# Mn1 (Transcriptional activator MN1) in Mus musculus [D3YWE6]

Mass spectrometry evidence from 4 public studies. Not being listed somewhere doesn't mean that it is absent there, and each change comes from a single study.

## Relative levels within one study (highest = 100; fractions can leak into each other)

- fractions of neural stem cells: nucleus 100, whole 33, cytosol 31

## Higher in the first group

- E15.5 vs E14, in neocortex lysate of CD-1 mice: 1.8x (n=3)

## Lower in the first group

- NMDA-induced chemical LTD vs untreated, in primary cortical neurons cultured from E16.5 C57BL/6 mouse embryos: 2.2x (n=4)

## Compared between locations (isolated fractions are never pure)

- nucleus vs whole cell input, in mouse neural stem cells: 3.1x higher (n=4)
- nucleus vs cytosol, in mouse neural stem cells: 3.1x higher (n=4)

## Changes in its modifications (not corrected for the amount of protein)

- S988 phosphorylation (D3YWE6): HBSS starvation (1 h) vs fed DMEM, in ULK1-re-expressing cells, in ULK1/ULK2 double knockout mouse embryonic fibroblasts: 3.1x lower (n=5)